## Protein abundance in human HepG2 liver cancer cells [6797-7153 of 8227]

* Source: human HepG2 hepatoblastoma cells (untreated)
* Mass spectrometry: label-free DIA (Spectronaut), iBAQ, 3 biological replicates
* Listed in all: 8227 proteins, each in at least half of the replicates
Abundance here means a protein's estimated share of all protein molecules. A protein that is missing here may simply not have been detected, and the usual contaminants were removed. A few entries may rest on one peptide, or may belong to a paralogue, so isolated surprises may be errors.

rank	gene name	share (ppm)	detected in
6797	MAF1	1	3/3
6798	MED28	1	3/3
6799	ATXN1L	1	3/3
6800	QSER1	1	3/3
6801	SPINT2	1	2/3
6802	PEX19	1	3/3
6803	CDC7	1	3/3
6804	ZNF280C	1	3/3
6805	FILIP1	1	3/3
6806	FBXO6	1	3/3
6807	SMIM13	1	3/3
6808	KDM4B	1	3/3
6809	EMSY	1	3/3
6810	PHYKPL	1	2/3
6811	DCUN1D3	1	3/3
6812	F7	1	3/3
6813	TMUB2	1	3/3
6814	RUSC1	1	3/3
6815	IFT57	1	3/3
6816	RMDN2	1	3/3
6817	PIKFYVE	1	3/3
6818	RAB28	1	3/3
6819	ARNT	1	3/3
6820	UBA7	1	3/3
6821	RFFL	1	2/3
6822	FRK	1	3/3
6823	MISP3	1	3/3
6824	SSBP2	1	3/3
6825	MYO1F	1	3/3
6826	SUSD2	1	3/3
6827	ANKRD44	1	3/3
6828	PHF1	1	3/3
6829	MLLT6	1	3/3
6830	SLC11A2	1	3/3
6831	NFIX	0.99	3/3
6832	ATP2B2	0.99	3/3
6833	INPP4A	0.99	3/3
6834	RHBDF1	0.99	3/3
6835	SLCO2B1	0.99	3/3
6836	ABHD15	0.99	3/3
6837	STARD13	0.99	3/3
6838	MLPH	0.99	3/3
6839	RS1	0.99	3/3
6840	DIS3L	0.99	3/3
6841	MOCS1	0.99	3/3
6842	ATG2A	0.99	3/3
6843	MST1	0.99	3/3
6844	SERAC1	0.99	3/3
6845	FOXO1	0.98	3/3
6846	LPIN3	0.98	3/3
6847	GYG2	0.98	3/3
6848	SLC29A3	0.98	3/3
6849	MMAA	0.98	3/3
6850	CYTH2	0.98	2/3
6851	NECTIN1	0.98	3/3
6852	MIXL1	0.97	3/3
6853	NUFIP1	0.97	3/3
6854	CDC42BPA	0.97	3/3
6855	TSR3	0.97	2/3
6856	SLC22A9	0.97	3/3
6857	MTF2	0.97	3/3
6858	CDCA2	0.96	3/3
6859	ZCCHC4	0.96	3/3
6860	CYP1B1	0.96	3/3
6861	TRAF7	0.96	3/3
6862	FANCD2	0.96	3/3
6863	DHRSX	0.96	3/3
6864	HDAC8	0.96	3/3
6865	SAMD4B	0.96	3/3
6866	PANX1	0.96	3/3
6867	ARL6	0.96	3/3
6868	COL6A1	0.96	3/3
6869	PAX3	0.96	2/3
6870	LIN9	0.95	3/3
6871	FURIN	0.95	3/3
6872	MCM10	0.95	3/3
6873	TYW1	0.95	3/3
6874	RRAGA	0.95	3/3
6875	DLG3	0.95	3/3
6876	DHRS13	0.95	3/3
6877	COQ10B	0.95	3/3
6878	GBA2	0.95	3/3
6879	ESRRA	0.95	3/3
6880	FRY	0.94	3/3
6881	CACUL1	0.94	3/3
6882	UBOX5	0.94	3/3
6883	EPM2A	0.94	3/3
6884	CLASRP	0.94	3/3
6885	CCDC102A	0.94	2/3
6886	PXDN	0.93	3/3
6887	ICOSLG	0.93	3/3
6888	TNFAIP8L1	0.93	2/3
6889	MTMR9	0.93	3/3
6890	FAM171A1	0.93	3/3
6891	ICA1	0.93	3/3
6892	LIN54	0.93	3/3
6893	NEIL2	0.93	3/3
6894	RGP1	0.93	3/3
6895	APBA3	0.92	3/3
6896	AMBRA1	0.92	3/3
6897	SMPDL3A	0.92	3/3
6898	FASTKD3	0.92	3/3
6899	ZMAT3	0.92	3/3
6900	YEATS2	0.92	3/3
6901	KNSTRN	0.92	3/3
6902	DNAI4	0.92	3/3
6903	TSC1	0.92	3/3
6904	ALPL	0.92	3/3
6905	SGK2	0.92	3/3
6906	ZNF609	0.92	3/3
6907	ACSM3	0.92	3/3
6908	MIS18BP1	0.92	3/3
6909	SCNM1	0.91	2/3
6910	FAM193A	0.91	3/3
6911	GPBP1	0.91	3/3
6912	PTPN3	0.91	3/3
6913	SETD2	0.91	3/3
6914	SLC25A30	0.91	3/3
6915	LGR4	0.91	3/3
6916	GAL3ST2	0.91	3/3
6917	TTK	0.9	3/3
6918	ABCC5	0.9	3/3
6919	ETV6	0.9	3/3
6920	GLIPR1	0.9	3/3
6921	TAPT1	0.9	3/3
6922	TMEM132A	0.9	3/3
6923	TOPORS	0.9	3/3
6924	TRDMT1	0.9	3/3
6925	ARHGAP26	0.9	3/3
6926	KIF23	0.9	3/3
6927	C2CD2	0.89	3/3
6928	ESCO2	0.89	3/3
6929	CENPO	0.89	3/3
6930	NAT8	0.89	3/3
6931	DPP8	0.89	3/3
6932	GOLT1A	0.88	3/3
6933	APOL1	0.88	3/3
6934	SRSF8	0.88	3/3
6935	STIM2	0.88	3/3
6936	ZNF581	0.88	3/3
6937	AEBP2	0.88	3/3
6938	TOR3A	0.88	3/3
6939	SLC6A8	0.88	3/3
6940	RNF123	0.88	3/3
6941	COL9A3	0.87	3/3
6942	FAM76A	0.87	3/3
6943	AKIRIN2	0.87	3/3
6944	TYSND1	0.87	3/3
6945	BIRC2	0.87	3/3
6946	POM121	0.87	3/3
6947	PRDM10	0.87	3/3
6948	NAALAD2	0.87	3/3
6949	SLC15A4	0.87	3/3
6950	FIG4	0.87	3/3
6951	SECISBP2	0.87	3/3
6952	SNX13	0.87	3/3
6953	ACVR1	0.87	3/3
6954	ZNF516	0.86	3/3
6955	SENP1	0.86	3/3
6956	GORAB	0.86	3/3
6957	CLCN5	0.86	2/3
6958	PPP1R37	0.86	3/3
6959	NEO1	0.85	3/3
6960	CSNK1E	0.85	3/3
6961	PDE8A	0.85	3/3
6962	YAF2	0.85	3/3
6963	RNF4	0.85	3/3
6964	LRRC8D	0.85	3/3
6965	AFM	0.85	3/3
6966	STARD4	0.85	3/3
6967	ASXL2	0.85	3/3
6968	P2RX4	0.85	3/3
6969	ODC1	0.85	2/3
6970	SPG11	0.85	3/3
6971	SRD5A3	0.84	3/3
6972	NCAPH2	0.84	3/3
6973	GTF2H5	0.84	3/3
6974	NBEAL2	0.84	3/3
6975	CFAP97	0.84	3/3
6976	TAPBPL	0.84	3/3
6977	PPM1M	0.83	3/3
6978	UBXN2A	0.83	3/3
6979	GATA6	0.83	3/3
6980	MARVELD2	0.83	3/3
6981	GRIA3	0.83	3/3
6982	CLIC6	0.83	3/3
6983	OSGIN1	0.83	3/3
6984	SHROOM2	0.83	3/3
6985	TRIM16	0.83	3/3
6986	FIGNL1	0.83	3/3
6987	KCNJ10	0.83	3/3
6988	CASP1	0.83	3/3
6989	TNFRSF21	0.82	3/3
6990	ZBTB33	0.82	3/3
6991	ATP8B1	0.82	2/3
6992	Q6ZSV7	0.82	3/3
6993	TMEM168	0.82	3/3
6994	TMEM51	0.82	3/3
6995	KIF20B	0.82	3/3
6996	NCS1	0.82	2/3
6997	SLC35C1	0.82	3/3
6998	KLHL11	0.81	3/3
6999	MARK3	0.81	3/3
7000	TTC33	0.81	3/3
7001	BHMT	0.81	3/3
7002	PABPC5	0.81	3/3
7003	VWA5B2	0.81	3/3
7004	PFKFB4	0.81	3/3
7005	ELF2	0.81	3/3
7006	SH3TC1	0.81	3/3
7007	SLX4	0.8	3/3
7008	FBXO5	0.8	3/3
7009	SLC67A1	0.8	3/3
7010	CNNM2	0.8	3/3
7011	ATR	0.8	3/3
7012	MYCBP2	0.8	3/3
7013	ENKD1	0.8	3/3
7014	ARHGEF17	0.8	3/3
7015	PPP1R13B	0.8	3/3
7016	RRAD	0.8	3/3
7017	TLCD3A	0.8	3/3
7018	TNIP1	0.8	3/3
7019	ST7	0.8	3/3
7020	RAP1GAP	0.79	3/3
7021	COMMD8	0.79	3/3
7022	USP33	0.79	3/3
7023	GDPGP1	0.79	3/3
7024	PRKD3	0.79	3/3
7025	PKMYT1	0.79	3/3
7026	ADGRL2	0.79	3/3
7027	GRTP1	0.79	3/3
7028	CAMK4	0.78	3/3
7029	IFT22	0.78	3/3
7030	SECISBP2L	0.78	3/3
7031	FAM171A2	0.78	3/3
7032	TTC14	0.78	3/3
7033	NCR3LG1	0.78	3/3
7034	MFGE8	0.78	3/3
7035	CRYBG3	0.78	3/3
7036	C7orf25	0.78	3/3
7037	ZFYVE1	0.78	3/3
7038	PIEZO1	0.78	3/3
7039	HJURP	0.78	3/3
7040	DNAJC12	0.78	3/3
7041	DROSHA	0.78	3/3
7042	BRCA1	0.78	3/3
7043	GCNT3	0.77	3/3
7044	ORAI1	0.77	3/3
7045	LMTK2	0.77	3/3
7046	LGSN	0.77	3/3
7047	FAM184A	0.77	3/3
7048	UBAC1	0.77	3/3
7049	TEN1	0.76	2/3
7050	EPC1	0.76	3/3
7051	ZNFX1	0.76	3/3
7052	CYREN	0.76	3/3
7053	ATG2B	0.76	3/3
7054	ZNF732	0.76	3/3
7055	FBXL22	0.76	3/3
7056	GZF1	0.75	3/3
7057	ENTREP1	0.75	3/3
7058	ZNF813	0.75	3/3
7059	MELTF	0.75	3/3
7060	ABTB2	0.75	3/3
7061	SRSF12	0.75	3/3
7062	DNAJC14	0.75	3/3
7063	ATCAY	0.75	3/3
7064	VPS8	0.74	3/3
7065	TTC12	0.74	3/3
7066	FIGN	0.74	3/3
7067	DAPK1	0.74	3/3
7068	SLC6A6	0.74	3/3
7069	PCYOX1L	0.74	3/3
7070	CYP4F12	0.74	3/3
7071	N4BP2	0.74	3/3
7072	IFIH1	0.74	3/3
7073	AP5M1	0.74	3/3
7074	CD99	0.74	3/3
7075	SEMA6B	0.74	3/3
7076	SARAF	0.74	3/3
7077	ADGRE5	0.73	3/3
7078	MIGA1	0.73	3/3
7079	PLXNA4	0.73	3/3
7080	DHX32	0.73	3/3
7081	NFATC3	0.73	3/3
7082	TEAD3	0.73	3/3
7083	MFSD1	0.73	3/3
7084	SREBF2	0.73	3/3
7085	MPZ	0.73	2/3
7086	STC2	0.73	3/3
7087	FASTK	0.73	3/3
7088	SMOX	0.73	3/3
7089	PTPRS	0.73	3/3
7090	RMI1	0.72	3/3
7091	BIRC3	0.72	3/3
7092	PAGR1	0.72	3/3
7093	C2CD2L	0.72	3/3
7094	MTFR2	0.72	3/3
7095	NPHP4	0.72	3/3
7096	KDM6A	0.72	3/3
7097	SPTBN2	0.72	3/3
7098	CFAP36	0.72	3/3
7099	SS18L1	0.72	3/3
7100	KAZN	0.72	3/3
7101	CDC42EP2	0.71	3/3
7102	USP1	0.71	3/3
7103	FERMT3	0.71	3/3
7104	VCPKMT	0.71	3/3
7105	UVSSA	0.71	3/3
7106	STRADA	0.71	3/3
7107	OBI1	0.71	3/3
7108	POLR3GL	0.71	3/3
7109	JMJD1C	0.71	3/3
7110	BNIP3L	0.71	3/3
7111	UCK1	0.7	2/3
7112	KAT2A	0.7	3/3
7113	MIS18A	0.7	3/3
7114	RAPGEF2	0.7	3/3
7115	SLC25A44	0.7	3/3
7116	TATDN3	0.7	3/3
7117	TMEM101	0.7	3/3
7118	PRR12	0.7	3/3
7119	ATAD5	0.7	3/3
7120	SLC7A11	0.7	3/3
7121	AMOTL1	0.7	3/3
7122	ZNF92	0.7	3/3
7123	SLIT1	0.7	3/3
7124	FPGT	0.7	3/3
7125	GPC4	0.69	3/3
7126	ZFP64	0.69	3/3
7127	ZZEF1	0.69	3/3
7128	CCDC186	0.69	3/3
7129	KLHL18	0.69	3/3
7130	WNK4	0.69	3/3
7131	CERS1	0.69	3/3
7132	PCGF2	0.69	3/3
7133	EPC2	0.69	3/3
7134	KIF7	0.69	3/3
7135	B4GALT5	0.69	3/3
7136	CHN2	0.69	3/3
7137	ZBTB7A	0.68	3/3
7138	NDST1	0.68	3/3
7139	SLC25A17	0.68	3/3
7140	ADSS1	0.68	2/3
7141	PNPLA5	0.68	3/3
7142	USP54	0.68	2/3
7143	KXD1	0.68	2/3
7144	TBC1D8B	0.68	3/3
7145	JAKMIP2	0.67	3/3
7146	ERO1B	0.67	3/3
7147	SP4	0.67	3/3
7148	GGACT	0.67	3/3
7149	NPNT	0.67	3/3
7150	PPDPF	0.67	3/3
7151	PMS2P11	0.67	3/3
7152	UGT2A2	0.67	2/3
7153	TNRC6A	0.66	3/3